Canis lupus Fibronectin (FN1) [A0A5F4BW32]

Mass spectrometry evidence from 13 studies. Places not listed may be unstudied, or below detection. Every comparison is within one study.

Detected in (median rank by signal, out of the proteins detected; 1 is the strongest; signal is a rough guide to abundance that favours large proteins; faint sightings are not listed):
- mammary tumor | #28 of 2000 (1 study)
- blood plasma | #10 of 220 (1 study)
- cerebrospinal fluid | #66 of 1000 (1 study)
- bone | #39 of 110 (1 study)
- mammary gland stroma | #72 of 160 (1 study)
- endothelial colony-forming cells | #1300 of 7200 (1 study)

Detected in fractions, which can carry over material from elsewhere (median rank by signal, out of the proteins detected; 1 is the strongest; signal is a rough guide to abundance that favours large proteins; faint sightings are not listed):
- MDCK cells, extracellular vesicles | #2 of 680 (2 studies, 2 to 3)
- adipose-derived mesenchymal stem cells, culture medium | #4 of 580 (2 studies, 3 to 5)
- cerebrospinal fluid, extracellular vesicles | #25 of 1300 (1 study)
- cerebrospinal fluid, SEC fraction 4 | #26 of 1100 (1 study)
- cerebrospinal fluid, SEC fraction 5 | #34 of 1200 (1 study)
- cerebrospinal fluid, depleted of abundant proteins | #95 of 1100 (1 study)
- blood serum, depleted of abundant proteins | #84 of 370 (1 study)
- cecum, mucus | #420 of 2700 (1 study)
- distal colon, mucus | #800 of 3600 (1 study)

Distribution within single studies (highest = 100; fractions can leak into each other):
- fractions of cerebrospinal fluid: SEC fraction 4 100, extracellular vesicles 72, SEC fraction 5 55, whole 33, down to depleted of abundant proteins 18

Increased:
- cancer-associated stroma vs matched normal stroma — laser-capture microdissected stroma of canine simple mammary carcinoma tissue — 7.3× (n=14)

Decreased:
- complicated babesiosis vs healthy — serum of domestic dogs — 1.4× (n=14)

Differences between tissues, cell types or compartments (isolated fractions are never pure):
- SEC fraction 3 (EV-enriched) vs intact CSF — pooled cerebrospinal fluid from dogs — 2.1× higher (n=3)
- SEC fraction 3 vs SEC fraction 4 — pooled cerebrospinal fluid from dogs — 2× lower (n=3)